Mitochondrial carrier 2 (MTCH2), Equus caballus

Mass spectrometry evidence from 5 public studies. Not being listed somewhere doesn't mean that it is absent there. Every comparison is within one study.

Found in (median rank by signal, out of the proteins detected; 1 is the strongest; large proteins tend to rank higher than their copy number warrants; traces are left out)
• right ventricle | rank 1100 of 4600 (1 study)
• left ventricle | rank 1000 of 3600 (2 studies, 860 to 1200)
• left atrium | rank 1100 of 3100 (3 studies, 1100 to 1400)
• right atrium | rank 1300 of 3900 (2 studies, 1200 to 1500)
• common digital extensor tendon | rank 1500 of 3800 (1 study)
• deep digital flexor tendon | rank 1500 of 3900 (1 study)
• superficial digital flexor tendon | rank 1900 of 4600 (1 study)
• myofibroblasts | rank 1900 of 3200 (1 study)